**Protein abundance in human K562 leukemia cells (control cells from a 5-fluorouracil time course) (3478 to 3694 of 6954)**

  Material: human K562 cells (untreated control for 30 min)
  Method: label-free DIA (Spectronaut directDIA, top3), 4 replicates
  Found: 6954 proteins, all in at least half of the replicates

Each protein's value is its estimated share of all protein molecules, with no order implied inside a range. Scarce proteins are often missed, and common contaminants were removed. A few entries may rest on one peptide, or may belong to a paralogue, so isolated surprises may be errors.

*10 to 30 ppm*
symbol,name
ACSS2,"Acetyl-coenzyme A synthetase, cytoplasmic"
ACTR10,Actin-related protein 10
ADCK1,AarF domain-containing protein kinase 1
AKR1B15/AKR1B10,Aldo-keto reductase family 1 member B15
AKT1S1,Proline-rich AKT1 substrate 1
ANAPC5,Anaphase-promoting complex subunit 5
ANKMY2,Ankyrin repeat and MYND domain-containing protein 2
APPL1,DCC-interacting protein 13-alpha
ARL15,ADP-ribosylation factor-like protein 15
ASCC2,Activating signal cointegrator 1 complex subunit 2
ASL,Argininosuccinate lyase
ATL2,Atlastin-2
ATP6V1C2,V-type proton ATPase subunit C 2
B4GAT1,"Beta-1,4-glucuronyltransferase 1"
BABAM2,BRISC and BRCA1-A complex member 2
BCKDK,Branched-chain alpha-ketoacid dehydrogenase kinase
BLOC1S2,Biogenesis of lysosome-related organelles complex 1 subunit 2
BLOC1S3,Biogenesis of lysosome-related organelles complex 1 subunit 3
BRCC3,Lys-63-specific deubiquitinase BRCC36
BTAF1,TATA-binding protein-associated factor 172
BUD13,BUD13 homolog
C15orf40,UPF0235 protein C15orf40
C17orf75,Protein Njmu-R1
CAND2,Cullin-associated NEDD8-dissociated protein 2
CBX8,Chromobox protein homolog 8
CCDC12,Coiled-coil domain-containing protein 12
CCDC71L,Coiled-coil domain-containing protein 71L
CCNH,Cyclin-H
CD151,CD151 antigen
CD320,CD320 antigen
CDC20,Cell division cycle protein 20 homolog
CDC42BPB,Serine/threonine-protein kinase MRCK beta
CDCA5,Sororin
CDK5RAP1,Mitochondrial tRNA methylthiotransferase CDK5RAP1
CHMP2B,Charged multivesicular body protein 2b
CHMP4A,Charged multivesicular body protein 4a
CHMP7,Charged multivesicular body protein 7
CKS2,Cyclin-dependent kinases regulatory subunit 2
CLASP2,CLIP-associating protein 2
CNOT2,CCR4-NOT transcription complex subunit 2
CNOT6L,CCR4-NOT transcription complex subunit 6-like
COG6,Conserved oligomeric Golgi complex subunit 6
COLEC11,Collectin-11
CRLF3,Cytokine receptor-like factor 3
CXorf38,Uncharacterized protein CXorf38
DDAH2,Putative hydrolase DDAH2
DDB2,DNA damage-binding protein 2
DEF6,Differentially expressed in FDCP 6 homolog
DHX8,ATP-dependent RNA helicase DHX8
DICER1,Endoribonuclease Dicer
DMAC2,Distal membrane-arm assembly complex protein 2
DNAAF10,Dynein axonemal assembly factor 10
DNAJB12,DnaJ homolog subfamily B member 12
ECE1,Endothelin-converting enzyme 1
EHD2,EH domain-containing protein 2
EIF4ENIF1,Eukaryotic translation initiation factor 4E transporter
EIPR1,EARP and GARP complex-interacting protein 1
ERCC6L,DNA excision repair protein ERCC-6-like
ERLIN1,Erlin-1
ESF1,ESF1 homolog
FADS1,Acyl-CoA (8-3)-desaturase
FAM178B,Protein FAM178B
FAM20B,Glycosaminoglycan xylosylkinase
FANCD2,Fanconi anemia group D2 protein
FAR1,Fatty acyl-CoA reductase 1
FARS2,"Phenylalanine--tRNA ligase, mitochondrial"
FRYL,Protein furry homolog-like
G6PC3,Glucose-6-phosphatase 3
GCHFR,GTP cyclohydrolase 1 feedback regulatory protein
GNPDA2,Glucosamine-6-phosphate deaminase 2
GSN,Gelsolin
GTF2H2,General transcription factor IIH subunit 2
GTF3C1,General transcription factor 3C polypeptide 1
HARS2,"Histidine--tRNA ligase, mitochondrial"
HEXIM1,Protein HEXIM1
HSD17B8,(3R)-3-hydroxyacyl-CoA dehydrogenase
INTS1,Integrator complex subunit 1
INTS8,Integrator complex subunit 8
IRAK1,Interleukin-1 receptor-associated kinase 1
IRF2BP1,Interferon regulatory factor 2-binding protein 1
IRF2BP2,Interferon regulatory factor 2-binding protein 2
ITPR3,"Inositol 1,4,5-trisphosphate-gated calcium channel ITPR3"
KIAA0319L,Dyslexia-associated protein KIAA0319-like protein
KIAA2013,Uncharacterized protein KIAA2013
KIF14,Kinesin-like protein KIF14
KIFBP,KIF-binding protein
KRI1,Protein KRI1 homolog
LAMTOR5,Ragulator complex protein LAMTOR5
LDB1,LIM domain-binding protein 1
LEPR,Leptin receptor
LETMD1,LETM1 domain-containing protein 1
LGMN,Legumain
M6PR,Cation-dependent mannose-6-phosphate receptor
MAD2L2,Mitotic spindle assembly checkpoint protein MAD2B
MAEA,E3 ubiquitin-protein transferase MAEA
MAPKAPK3,MAP kinase-activated protein kinase 3
MEA1,Male-enhanced antigen 1
MECP2,Methyl-CpG-binding protein 2
MIEF1,Mitochondrial ribosome and complex I assembly factor AltMIEF1
MITD1,MIT domain-containing protein 1
MLLT11,Protein AF1q
MNAT1,CDK-activating kinase assembly factor MAT1
MON1B,Vacuolar fusion protein MON1 homolog B
MORF4L2,Mortality factor 4-like protein 2
MPHOSPH10,U3 small nucleolar ribonucleoprotein protein MPP10
MRM3,"rRNA methyltransferase 3, mitochondrial"
MRPL16,Large ribosomal subunit protein uL16m
MRPL35,Large ribosomal subunit protein bL35m
MRPL54,Large ribosomal subunit protein mL54
MT-ND1,NADH-ubiquinone oxidoreductase chain 1
MTO1,"5-taurinomethyluridine-[tRNA] synthase subunit MTO1, mitochondrial"
MYO9B,Unconventional myosin-IXb
NAGLU,Alpha-N-acetylglucosaminidase
NCAPG2,Condensin-2 complex subunit G2
NDC1,Nucleoporin NDC1
NDUFA11,NADH dehydrogenase [ubiquinone] 1 alpha subcomplex subunit 11
NECTIN2,Nectin-2
NELFA,Negative elongation factor A
NFATC2,"Nuclear factor of activated T-cells, cytoplasmic 2"
NKX2-2,Homeobox protein Nkx-2.2
NPC1,NPC intracellular cholesterol transporter 1
NR2F2,COUP transcription factor 2
NT5C3A,Cytosolic 5'-nucleotidase 3A
OSBPL11,Oxysterol-binding protein-related protein 11
OSTF1,Osteoclast-stimulating factor 1
PARD6B,Partitioning defective 6 homolog beta
PARG,Poly(ADP-ribose) glycohydrolase
PAXBP1,PAX3- and PAX7-binding protein 1
PCF11,Pre-mRNA cleavage complex 2 protein Pcf11
PDF,"Peptide deformylase, mitochondrial"
PELO,Protein pelota homolog
PEX11B,Peroxisomal membrane protein 11B
PHC2,Polyhomeotic-like protein 2
PIAS4,E3 SUMO-protein ligase PIAS4
PIK3R1,Phosphatidylinositol 3-kinase regulatory subunit alpha
PIPSL,Putative PIP5K1A and PSMD4-like protein
PLA2G15,Lysosomal phospholipase A and acyltransferase
POLA1,DNA polymerase alpha catalytic subunit
POLD3,DNA polymerase delta subunit 3
PPIC,Peptidyl-prolyl cis-trans isomerase C
PPM1B,Protein phosphatase 1B
PUS7L,Pseudouridylate synthase PUS7L
PYGB,"Glycogen phosphorylase, brain form"
RAB32,Ras-related protein Rab-32
RAB33B,Ras-related protein Rab-33B
RAB4B,Ras-related protein Rab-4B
RABAC1,Prenylated Rab acceptor protein 1
RABGAP1,Rab GTPase-activating protein 1
RBM5,RNA-binding protein 5
RBMX2,"RNA-binding motif protein, X-linked 2"
RICTOR,Rapamycin-insensitive companion of mTOR
RINT1,RAD50-interacting protein 1
RNF138,E3 ubiquitin-protein ligase RNF138
RNF40,E3 ubiquitin-protein ligase BRE1B
RNF5,E3 ubiquitin-protein ligase RNF5
RPAP3,RNA polymerase II-associated protein 3
RPP25L,Ribonuclease P protein subunit p25-like protein
RWDD4,RWD domain-containing protein 4
SCAF1,"Splicing factor, arginine/serine-rich 19"
SCRN2,Secernin-2
SETD3,Actin-histidine N-methyltransferase
SKP2,S-phase kinase-associated protein 2
SLC1A4,Neutral amino acid transporter A
SLC25A15,Mitochondrial ornithine transporter 1
SLC25A17,Peroxisomal membrane protein PMP34
SLC25A19,Mitochondrial thiamine pyrophosphate carrier
SLC38A5,Sodium-coupled neutral amino acid transporter 5
SLC43A3,Equilibrative nucleobase transporter 1
SLC7A1,High affinity cationic amino acid transporter 1
SNX15,Sorting nexin-15
SPG21,Maspardin
SRFBP1,Serum response factor-binding protein 1
SRSF4,Serine/arginine-rich splicing factor 4
STK38,Serine/threonine-protein kinase 38
STK38L,Serine/threonine-protein kinase 38-like
STXBP1,Syntaxin-binding protein 1
STXBP4,Syntaxin-binding protein 4
SVIP,Small VCP/p97-interacting protein
SWAP70,Switch-associated protein 70
TAF9,Transcription initiation factor TFIID subunit 9
TASOR,Protein TASOR
TBC1D23,TBC1 domain family member 23
TERF2,Telomeric repeat-binding factor 2
THAP11,THAP domain-containing protein 11
TIA1,Cytotoxic granule associated RNA binding protein TIA1
TIMM17A,Mitochondrial import inner membrane translocase subunit Tim17-A
TMEM147,BOS complex subunit TMEM147
TMEM223,Transmembrane protein 223
TMEM263,Transmembrane protein 263
TMEM9,Proton-transporting V-type ATPase complex assembly regulator TMEM9
TOMM7,Mitochondrial import receptor subunit TOM7 homolog
TOR1A,Torsin-1A
TRAPPC12,Trafficking protein particle complex subunit 12
TRIM11,E3 ubiquitin-protein ligase TRIM11
TRIM4,E3 ubiquitin-protein ligase TRIM4
TRIP12,E3 ubiquitin-protein ligase TRIP12
TRIT1,tRNA dimethylallyltransferase
TRRAP,Transformation/transcription domain-associated protein
TSPAN13,Tetraspanin-13
TST,Thiosulfate sulfurtransferase
TWF1,Twinfilin-1
UBE3C,Ubiquitin-protein ligase E3C
UBQLN2,Ubiquilin-2
UBXN7,UBX domain-containing protein 7
UQCC3,Ubiquinol-cytochrome-c reductase complex assembly factor 3
USP22,Ubiquitin carboxyl-terminal hydrolase 22
VAMP3,Vesicle-associated membrane protein 3
VPS16,Vacuolar protein sorting-associated protein 16 homolog
VPS26B,Vacuolar protein sorting-associated protein 26B
WASHC2C,WASH complex subunit 2C
WASHC3,WASH complex subunit 3
WDR6,tRNA (34-2'-O)-methyltransferase regulator WDR6
XIAP,E3 ubiquitin-protein ligase XIAP
ZC3H7B,Zinc finger CCCH domain-containing protein 7B
ZMYM4,Zinc finger MYM-type protein 4
ZNF428,Zinc finger protein 428
ZNHIT2,Zinc finger HIT domain-containing protein 2